**TCDM_08491, aspartate--tRNA ligase, Trypanosoma cruzi**

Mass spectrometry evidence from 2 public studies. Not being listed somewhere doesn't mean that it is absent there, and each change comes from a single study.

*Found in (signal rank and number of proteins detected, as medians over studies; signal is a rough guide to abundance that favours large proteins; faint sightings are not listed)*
cultured cells; #250 of 3400 (2 studies, 200 to 300)
cultured cells (Trypanosoma cruzi with Rattus norvegicus); #860 of 3100 (1 study)

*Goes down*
metacyclic trypomastigotes vs epimastigotes — Trypanosoma cruzi Sylvio X10 metacyclic trypomastigotes purified from culture vs Trypanosoma cruzi Sylvio X10 epimastigotes from axenic culture — 1.4× (n=4)
amastigotes vs epimastigotes — Trypanosoma cruzi Sylvio X10 amastigotes purified from infected H9-C2 cardiomyocyte cultures vs Trypanosoma cruzi Sylvio X10 epimastigotes from axenic culture — 2.7× (n=4)
cell-derived trypomastigotes vs epimastigotes — Trypanosoma cruzi Sylvio X10 cell culture-derived trypomastigotes from infected H9-C2 cardiomyocyte cultures vs Trypanosoma cruzi Sylvio X10 epimastigotes from axenic culture — 1.5× (n=4)